== Mesocricetus auratus Ndufb9 (NADH dehydrogenase [ubiquinone] 1 beta subcomplex subunit 9) [A0A1U7QNI9] ==

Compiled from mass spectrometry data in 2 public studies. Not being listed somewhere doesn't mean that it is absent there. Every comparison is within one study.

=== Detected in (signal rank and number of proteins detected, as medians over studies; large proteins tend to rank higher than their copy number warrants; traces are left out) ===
- inferior colliculus	#420 of 5000 (1 study)
- BHK-21 cells	#2500 of 7000 (1 study)

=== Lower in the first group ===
- hamster BHK-21 fibroblast cells; 4 °C cold exposure vs 37 °C: 1.5× (n=4)